BioID proximity labelling around PABPN1 in human HEK 293-FT cells

PABPN1 binds nascent poly(A) tails in the nucleus, where it increases the processivity of poly(A) polymerase and takes part in polyadenylation-dependent RNA decay. In HEK 293-FT cells expressing an inducible BirA*-PABPN1 fusion and treated with a control siRNA, the promiscuous biotin ligase tagged nearby proteins. These were captured on streptavidin beads and compared with pull-downs from cells without the fusion.

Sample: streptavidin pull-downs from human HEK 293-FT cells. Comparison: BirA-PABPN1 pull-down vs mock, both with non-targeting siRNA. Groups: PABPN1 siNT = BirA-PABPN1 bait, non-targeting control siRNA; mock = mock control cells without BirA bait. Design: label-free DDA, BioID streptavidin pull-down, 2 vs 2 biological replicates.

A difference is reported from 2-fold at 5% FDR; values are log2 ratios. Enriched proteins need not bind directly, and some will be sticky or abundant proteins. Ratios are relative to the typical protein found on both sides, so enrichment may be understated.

Of 72 proteins compared, 67 were enriched.

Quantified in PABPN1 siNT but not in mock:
{"symbol": "PABPN1/BCL2L2", "replicates_detected": "2/2"}
{"symbol": "RBM26", "replicates_detected": "2/2"}
{"symbol": "RBM27", "replicates_detected": "2/2"}
{"symbol": "HNRNPK", "replicates_detected": "2/2"}
{"symbol": "PCF11", "replicates_detected": "2/2"}
{"symbol": "TOX4", "replicates_detected": "2/2"}
{"symbol": "NONO", "replicates_detected": "2/2"}
{"symbol": "CPSF6", "replicates_detected": "2/2"}
{"symbol": "ZC3H11A", "replicates_detected": "2/2"}
{"symbol": "SON", "replicates_detected": "2/2"}
{"symbol": "TPR", "replicates_detected": "2/2"}
{"symbol": "THRAP3", "replicates_detected": "2/2"}
{"symbol": "ACIN1", "replicates_detected": "2/2"}
{"symbol": "RBM33", "replicates_detected": "2/2"}
{"symbol": "FIP1L1", "replicates_detected": "2/2"}
{"symbol": "SFPQ", "replicates_detected": "2/2"}
{"symbol": "HNRNPA1/HNRNPA1L2", "replicates_detected": "2/2"}
{"symbol": "YLPM1", "replicates_detected": "2/2"}
{"symbol": "SNRPA1", "replicates_detected": "2/2"}
{"symbol": "RBM10", "replicates_detected": "2/2"}
{"symbol": "BCLAF1", "replicates_detected": "2/2"}
{"symbol": "KHSRP", "replicates_detected": "2/2"}
{"symbol": "SAFB", "replicates_detected": "2/2"}
{"symbol": "PPP1R10", "replicates_detected": "2/2"}
{"symbol": "SF3B2", "replicates_detected": "2/2"}
{"symbol": "HNRNPR", "replicates_detected": "2/2"}
{"symbol": "TPX2", "replicates_detected": "2/2"}
{"symbol": "TRIM28", "replicates_detected": "2/2"}
{"symbol": "TAF15", "replicates_detected": "2/2"}
{"symbol": "NPM1", "replicates_detected": "2/2"}
{"symbol": "SAP30BP", "replicates_detected": "2/2"}
{"symbol": "ZBTB33", "replicates_detected": "2/2"}
{"symbol": "TMPO", "replicates_detected": "2/2"}
{"symbol": "HNRNPU", "replicates_detected": "2/2"}
{"symbol": "NUDT21", "replicates_detected": "2/2"}
{"symbol": "RPRD2", "replicates_detected": "2/2"}
{"symbol": "ZNF318", "replicates_detected": "2/2"}
{"symbol": "H4C1", "replicates_detected": "2/2"}
{"symbol": "SF1", "replicates_detected": "2/2"}
{"symbol": "PNN", "replicates_detected": "2/2"}
{"symbol": "RBBP6", "replicates_detected": "2/2"}
{"symbol": "MDC1", "replicates_detected": "2/2"}
{"symbol": "RBM17", "replicates_detected": "2/2"}
{"symbol": "FUS", "replicates_detected": "2/2"}
{"symbol": "BRD4", "replicates_detected": "2/2"}
{"symbol": "MATR3", "replicates_detected": "2/2"}
{"symbol": "NCL", "replicates_detected": "2/2"}
{"symbol": "DDX46", "replicates_detected": "2/2"}
{"symbol": "HNRNPA2B1", "replicates_detected": "2/2"}
{"symbol": "POLDIP3", "replicates_detected": "2/2"}
{"symbol": "MKI67", "replicates_detected": "2/2"}
{"symbol": "SUGP1", "replicates_detected": "2/2"}
{"symbol": "SNW1", "replicates_detected": "2/2"}
{"symbol": "ZFR", "replicates_detected": "2/2"}
{"symbol": "ILF3", "replicates_detected": "2/2"}
{"symbol": "PSPC1", "replicates_detected": "2/2"}
{"symbol": "DDX39B", "replicates_detected": "2/2"}
{"symbol": "TCOF1", "replicates_detected": "2/2"}
{"symbol": "NUP153", "replicates_detected": "2/2"}
{"symbol": "U2SURP", "replicates_detected": "2/2"}
{"symbol": "CAAP1", "replicates_detected": "2/2"}
{"symbol": "CHERP", "replicates_detected": "2/2"}
{"symbol": "FUBP1", "replicates_detected": "2/2"}
{"symbol": "SF3A1", "replicates_detected": "2/2"}
{"symbol": "SRRM2", "replicates_detected": "2/2"}
{"symbol": "HNRNPM", "replicates_detected": "2/2"}
{"symbol": "SART1", "replicates_detected": "2/2"}

The bait itself heads the list, followed by RBM26 and RBM27 and by the cleavage and polyadenylation factors PCF11 and CPSF6, consistent with PABPN1's role at mRNA 3′ ends. Abundant nucleolar proteins such as nucleophosmin and nucleolin also appear, and these are common proximity neighbours of nuclear RNA-binding baits. None of the listed proteins was detected in the control pull-downs.